Protein kinase C and casein kinase substrate in neurons protein 3 (PACSIN3), Homo sapiens (entries 1 to 223 of 671)

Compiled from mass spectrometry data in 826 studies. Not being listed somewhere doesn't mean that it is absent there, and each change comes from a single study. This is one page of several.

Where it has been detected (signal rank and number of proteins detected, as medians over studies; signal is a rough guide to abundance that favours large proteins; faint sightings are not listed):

  LPS141 cells  rank 340 of 6600 (1 study)
  muscle-tendon tissue  rank 250 of 3000 (1 study)
  esophageal epithelium  rank 320 of 2500 (1 study)
  skeletal muscle fibers  rank 350 of 2200 (7 studies, 280 to 930)
  heart left ventricle  rank 420 of 3100 (5 studies, 250 to 980)
  type 2 skeletal muscle fibers  rank 350 of 1900 (1 study)
  right atrium  rank 590 of 5200 (2 studies, 420 to 760)
  soleus muscle  rank 600 of 4700 (2 studies, 310 to 890)
  occipital artery  rank 600 of 4200 (1 study)
  luminal progenitor cells  rank 720 of 5800 (1 study)
  NCI-H2030 cells  rank 740 of 6200 (1 study)
  interventricular septum  rank 700 of 5400 (1 study)
  MD55A3 cells  rank 840 of 7700 (1 study)
  skeletal muscle  rank 450 of 2100 (17 studies, middle half 330 to 500)
  left atrium  rank 760 of 5300 (1 study)
  left ventricle  rank 740 of 5000 (5 studies, 700 to 890)
  temporal artery  rank 680 of 4200 (1 study)
  heart  rank 560 of 2800 (5 studies, 310 to 1100)
  type 1 skeletal muscle fibers  rank 480 of 1900 (1 study)
  left atrial appendage  rank 560 of 2200 (1 study)
  RT-112 cells  rank 620 of 2600 (2 studies, 430 to 820)
  myocardium  rank 680 of 2800 (1 study)
  right atrial appendage  rank 820 of 3900 (1 study)
  adrenal gland  rank 1100 of 6300 (3 studies, 690 to 1500)
  N/TERT-1 keratinocytes  rank 1100 of 6900 (1 study)
  left ventricle myocardium  rank 700 of 2700 (3 studies, 270 to 1400)
  NCI-H292 cells  rank 1100 of 6000 (1 study)
  metastatic pancreatic ductal adenocarcinoma tumor  rank 1200 of 7000 (1 study)
  bile  rank 680 of 2000 (2 studies, 600 to 770)
  Hep3B2.1-7 cells  rank 1300 of 6600 (1 study)
  HaCaT cells  rank 1000 of 3900 (7 studies, 470 to 2300)
  naive pluripotent stem cells  rank 1100 of 4300 (1 study)
  MDA-MB-468 cells  rank 1200 of 5600 (5 studies, 1200 to 3700)
  HEK293A cells  rank 1100 of 4400 (1 study)
  trophectoderm-like cells  rank 1600 of 8600 (1 study)
  LM3 cells  rank 1300 of 5300 (1 study)
  HMC3 cells  rank 1600 of 8100 (2 studies, 1400 to 1800)
  colon submucosa/wall  rank 990 of 3000 (1 study)
  SK-MEL-147 cells  rank 1600 of 8000 (1 study)
  EGI-1 cells  rank 1400 of 5800 (1 study)
  placental villi  rank 1000 of 3200 (1 study)
  SCC13 cells  rank 1200 of 4400 (1 study)
  nasal epithelium ALI culture (Homo sapiens with Severe acute respiratory syndrome coronavirus 2)  rank 1200 of 4300 (1 study)
  cultured adipocytes  rank 1400 of 6000 (1 study)
  nasal epithelium ALI culture  rank 1200 of 4300 (1 study)
  CHME3 cells  rank 1200 of 3800 (1 study)
  prostate cancer organoids  rank 1600 of 7100 (1 study)
  A375R cells  rank 1400 of 5600 (1 study)
  CaOV3 cells  rank 1400 of 5000 (1 study)
  trophoblast stem cells  rank 1400 of 5200 (2 studies, 770 to 2000)
  primary hepatocytes  rank 1400 of 5400 (2 studies, 1200 to 1600)
  A431 cells  rank 1700 of 7900 (3 studies, 1100 to 2100)
  epidermis  rank 950 of 2400 (2 studies, 540 to 1400)
  placental villi (Homo sapiens with Zika virus)  rank 1100 of 3200 (1 study)
  breast cell lines  rank 940 of 2300 (1 study)
  HepAD38 cells  rank 1300 of 4400 (1 study)
  pericytes (Homo sapiens with Severe acute respiratory syndrome coronavirus 2)  rank 1600 of 6500 (1 study)
  H292 cells  rank 810 of 1700 (1 study)
  Caco-2 cells (Homo sapiens with Severe acute respiratory syndrome coronavirus 2)  rank 1400 of 5100 (4 studies, 1100 to 1900)
  iris  rank 1100 of 2800 (1 study)
  articular chondrocytes  rank 1800 of 7200 (1 study)
  T47D cells  rank 1400 of 4800 (7 studies, 660 to 3700)
  oral squamous cell carcinoma tissue  rank 860 of 1700 (1 study)
  cartilage chondrocytes  rank 1200 of 3100 (1 study)
  HepG2 cells  rank 1600 of 6000 (20 studies, middle half 1400 to 1900)
  SW1990 cells  rank 1800 of 7000 (1 study)
  KYSE-270 cells  rank 1900 of 8300 (1 study)
  pheochromocytoma cells  rank 1300 of 3600 (1 study)
  skin organoid epidermis  rank 1800 of 7100 (1 study)
  MCF-7 cells  rank 1500 of 4600 (30 studies, middle half 1300 to 2100)
  VL-17A cells  rank 1700 of 6100 (1 study)
  cardiac fibroblasts  rank 1400 of 3900 (1 study)
  thoracic aorta  rank 1800 of 6800 (1 study)
  gastric cancer cell lines  rank 2000 of 7500 (1 study)
  pericytes (Homo sapiens with Human immunodeficiency virus 1 with Severe acute respiratory syndrome coronavirus 2)  rank 1800 of 6500 (1 study)
  MDA-MB-436 cells  rank 920 of 1600 (1 study)
  kidney cortex  rank 1800 of 6200 (1 study)
  bronchial epithelial cells (Homo sapiens with Severe acute respiratory syndrome coronavirus 2)  rank 1700 of 5400 (1 study)
  H4 neuroglioma cells  rank 1400 of 3500 (1 study)
  liver  rank 1600 of 4800 (18 studies, middle half 1500 to 1900)
  bronchial epithelial cells (Homo sapiens with Severe acute respiratory syndrome-related coronavirus)  rank 1700 of 5400 (1 study)
  Huh7 cells  rank 2000 of 7300 (10 studies, middle half 1800 to 2400)
  HSC-6 cells  rank 1400 of 3200 (1 study)
  patient-derived tumoroids  rank 1900 of 6600 (1 study)
  meibomian gland carcinoma cells  rank 1500 of 3800 (1 study)
  head and neck squamous cell carcinoma tumor  rank 2300 of 9200 (1 study)
  A375 cells  rank 1900 of 6000 (13 studies, middle half 1500 to 2200)
  proximal tubular epithelial cells  rank 1900 of 6400 (1 study)
  BT-20 cells  rank 2200 of 8100 (1 study)
  cancer cell lines  rank 2000 of 6900 (2 studies, 1600 to 2400)
  placenta  rank 1200 of 2500 (1 study)
  femoral artery  rank 1500 of 3600 (1 study)
  dermal fibroblasts  rank 1900 of 5800 (5 studies, 740 to 3200)
  oral squamous cell carcinoma  rank 1700 of 4600 (1 study)
  KBM-7 cells  rank 2100 of 7500 (1 study)
  BT-549 cells  rank 1900 of 5900 (4 studies, 1600 to 2700)
  NCI-H1568 cells  rank 2100 of 7200 (1 study)
  trigeminal ganglion  rank 1200 of 2300 (1 study)
  BeWo b30 cells  rank 1600 of 4000 (1 study)
  1321N1 cells  rank 2600 of 11000 (1 study)
  lung adenocarcinoma cells  rank 2100 of 7100 (2 studies, 1800 to 2500)
  low-grade serous ovarian carcinoma cell lines  rank 1900 of 5500 (1 study)
  hESC-derived organoids  rank 2100 of 7200 (1 study)
  alveolar type 2 epithelial cells  rank 1300 of 2600 (1 study)
  OCI cells  rank 1400 of 2900 (1 study)
  ABC-1 cells  rank 1500 of 3300 (1 study)
  PSN1 cells  rank 2400 of 8900 (1 study)
  NALM-6 cells  rank 2300 of 8100 (1 study)
  BLM cells  rank 2300 of 7700 (1 study)
  ovarian clear cell carcinoma cells  rank 2000 of 6100 (1 study)
  MCF7 and T47D cells  rank 2300 of 7400 (1 study)
  pancreatic cancer cells  rank 2100 of 6300 (3 studies, 1900 to 3800)
  choroid plexus organoids  rank 2100 of 6300 (1 study)
  embryonic stem cells  rank 2200 of 7200 (5 studies, 1800 to 4400)
  kidney tubular epithelial cells  rank 2600 of 9200 (1 study)
  Hs 578T cells  rank 2000 of 5600 (2 studies, 1900 to 2100)
  hepatocytes  rank 1600 of 3500 (7 studies, 1200 to 1800)
  Ishikawa cells  rank 2000 of 5400 (2 studies, 1600 to 2300)
  Caco-2 cells  rank 1900 of 4900 (6 studies, 1500 to 2700)
  astrocytes (Homo sapiens with Human immunodeficiency virus 1 with Severe acute respiratory syndrome coronavirus 2)  rank 2000 of 5600 (1 study)
  skeletal muscle myotubes  rank 1600 of 3400 (2 studies, 1100 to 2000)
  A-498 cells  rank 2000 of 5300 (2 studies, 1700 to 2200)
  OVSAHO cells  rank 1900 of 5000 (1 study)
  nasal mucosa  rank 1700 of 4000 (1 study)
  MCF10A cells  rank 2100 of 6300 (7 studies, 1600 to 2800)
  LNCaP AI cells  rank 2200 of 6700 (1 study)
  esophagus  rank 1600 of 3400 (5 studies, 1000 to 3200)
  valve interstitial cells  rank 2400 of 7600 (1 study)
  LS180 cells  rank 2800 of 11000 (1 study)
  astrocytes (Homo sapiens with Severe acute respiratory syndrome coronavirus 2)  rank 2000 of 5600 (1 study)
  HGEK-16 gingival keratinocytes (Homo sapiens with Aggregatibacter aphrophilus)  rank 1600 of 3300 (1 study)
  HCT-15 cells  rank 2100 of 5900 (2 studies, 1500 to 2700)
  bronchial epithelial cells  rank 1700 of 3700 (3 studies, 1200 to 1800)
  pericytes  rank 2200 of 6500 (1 study)
  synovial fibroblasts  rank 2100 of 6000 (1 study)
  HFFF-TERT fibroblasts (Homo sapiens with human cytomegalovirus)  rank 2100 of 5800 (1 study)
  Flp-In T-REx 293 cells  rank 2500 of 8300 (1 study)
  HGEK-16 gingival keratinocytes (Homo sapiens with Aggregatibacter aphrophilus with Aggregatibacter actinomycetemcomitans)  rank 1600 of 3300 (1 study)
  urothelial cells (Homo sapiens with BK polyomavirus)  rank 2400 of 7500 (1 study)
  BT-474 cells  rank 2200 of 6100 (3 studies, 1600 to 2500)
  amnion  rank 1300 of 2100 (1 study)
  bone marrow mesenchymal stem cells  rank 1800 of 4000 (1 study)
  right ventricle myocardium  rank 1500 of 2600 (1 study)
  HFFF-TERT fibroblasts (Homo sapiens with Human betaherpesvirus 5)  rank 2400 of 7000 (2 studies, 2300 to 2500)
  1BR3-hTERT cells  rank 2500 of 7400 (1 study)
  glioblastoma stem cells  rank 1600 of 2900 (2 studies, 1400 to 1700)
  K029A cells  rank 2300 of 6600 (1 study)
  293T cells  rank 2500 of 7600 (1 study)
  HCC1937 cells  rank 1800 of 4100 (1 study)
  SNU-423 cells  rank 2400 of 6600 (1 study)
  HGEK-16 gingival keratinocytes (Homo sapiens with Aggregatibacter actinomycetemcomitans)  rank 1700 of 3300 (1 study)
  SU.86.86 cells  rank 2600 of 7900 (1 study)
  stem cell-derived islets  rank 2000 of 4700 (1 study)
  KM12C cells  rank 2400 of 6800 (1 study)
  iPSC-derived myoblasts  rank 2200 of 5700 (1 study)
  A549 cells (Homo sapiens with Human adenovirus C serotype 5)  rank 2200 of 5600 (1 study)
  C3A cells  rank 1700 of 3400 (1 study)
  HT-1080 cells  rank 2700 of 8500 (2 studies, 2400 to 3000)
  BEAS-2B cells  rank 2100 of 5100 (2 studies, 1700 to 2500)
  LN-229 cells  rank 1600 of 2900 (1 study)
  HaCaT cells (Homo sapiens with Human alphaherpesvirus 1)  rank 2200 of 5800 (1 study)
  NT2-D1 cells  rank 2100 of 4800 (1 study)
  U1 cells (Homo sapiens with Human immunodeficiency virus 1)  rank 2400 of 6400 (1 study)
  exocrine pancreas  rank 2300 of 5800 (2 studies, 2100 to 2400)
  midbrain organoids  rank 2300 of 6300 (1 study)
  OECM-1 cells  rank 2400 of 6700 (1 study)
  293T cells (Homo sapiens with Severe acute respiratory syndrome coronavirus 2)  rank 2600 of 7600 (1 study)
  ERα-CALUX cells  rank 2000 of 4700 (1 study)
  lung  rank 2500 of 7300 (4 studies, 1500 to 2900)
  frontal cortex  rank 2200 of 5500 (2 studies)
  SaOS-2 cells  rank 2200 of 5400 (2 studies, 2000 to 2400)
  A549 cells (Homo sapiens with Influenza A virus)  rank 2800 of 8800 (2 studies, 1800 to 3800)
  glioblastoma cells  rank 2800 of 8700 (2 studies, 2600 to 3000)
  Huh7 cells (Homo sapiens with SARS coronavirus)  rank 2400 of 6500 (1 study)
  colorectal cancer organoids  rank 2400 of 6200 (3 studies, 2100 to 4000)
  intrahepatic cholangiocarcinoma cell lines  rank 1600 of 2700 (1 study)
  C-28/I2 cells  rank 1900 of 3800 (1 study)
  kidney tubulointerstitium  rank 2500 of 6800 (1 study)
  HCT116 cells  rank 2300 of 6000 (25 studies, middle half 2100 to 2700)
  craniopharyngioma  rank 2200 of 5300 (1 study)
  melanoma  rank 2600 of 7400 (2 studies, 1200 to 4000)
  SW480 cells  rank 2500 of 6900 (7 studies, 1700 to 4500)
  Huh7 cells (Homo sapiens with Severe acute respiratory syndrome coronavirus 2)  rank 2300 of 5900 (2 studies, 2200 to 2400)
  subcutaneous adipose tissue  rank 2100 of 4800 (2 studies, 1200 to 3000)
  QBI-293 cells  rank 2600 of 7000 (1 study)
  U2OS cells  rank 2200 of 5200 (18 studies, middle half 1700 to 2600)
  T-REx-293 cells  rank 2900 of 8900 (1 study)
  fibroblasts (Homo sapiens with human cytomegalovirus)  rank 2500 of 6600 (1 study)
  urothelial cells  rank 2700 of 7500 (1 study)
  MDA-MB-415 cells  rank 2000 of 4000 (1 study)
  BT12 cells  rank 1500 of 2400 (1 study)
  ChiPS4 cells  rank 1900 of 3900 (1 study)
  A2780 cells  rank 2700 of 7300 (3 studies, 2500 to 3900)
  HBLAK cells  rank 1500 of 2400 (1 study)
  HGEK-16 gingival keratinocytes  rank 1700 of 3100 (1 study)
  SK-OV-3 cells  rank 2200 of 4800 (3 studies, 980 to 2200)
  KM12SM cells  rank 2600 of 6700 (1 study)
  urinary bladder  rank 2100 of 4600 (1 study)
  hTERT RPE-1 cells  rank 2700 of 7100 (3 studies, 2600 to 3000)
  OVCAR-3 cells  rank 2900 of 8700 (2 studies, 2800 to 3100)
  HEK293 cells  rank 2600 of 6900 (35 studies, middle half 2300 to 3500)
  limbal epithelial stem cells  rank 2000 of 4100 (1 study)
  RKO cells  rank 2400 of 5900 (7 studies, 1900 to 3900)
  olfactory mucosa  rank 1800 of 3300 (1 study)
  white matter  rank 2300 of 5200 (2 studies, 2100 to 2500)
  mesangial cells  rank 2600 of 6800 (1 study)
  placenta barrier model  rank 2700 of 7000 (1 study)
  MEL202 R625G-DEG cells  rank 2800 of 7900 (1 study)
  induced pluripotent stem cells  rank 2800 of 7700 (14 studies, middle half 2500 to 3000)
  SCaBER cells  rank 2400 of 5400 (1 study)
  HBEC3-KT cells  rank 2200 of 4600 (1 study)
  MRC-5 cells  rank 2500 of 5900 (1 study)
  myotubes  rank 2200 of 4800 (1 study)
  N/TERT keratinocytes  rank 2200 of 4700 (1 study)
  H1299 cells  rank 2800 of 7300 (3 studies, 1900 to 4700)
  pancreatic duct-like organoids  rank 2300 of 5200 (2 studies, 860 to 3800)
  SCC61 cells  rank 1900 of 3300 (1 study)
  glioma stem cells  rank 3000 of 8500 (2 studies, 2000 to 4000)
  HFFF2 cells  rank 2700 of 6700 (1 study)
  carotid atherosclerotic plaque  rank 2200 of 4400 (1 study)
  SK-N-BE(2) cells  rank 2700 of 6600 (2 studies, 2400 to 2900)
  stem cell-derived cardiomyocyte aggregates  rank 2100 of 4000 (1 study)
  prostate cancer cells  rank 3000 of 8400 (2 studies, 2800 to 3200)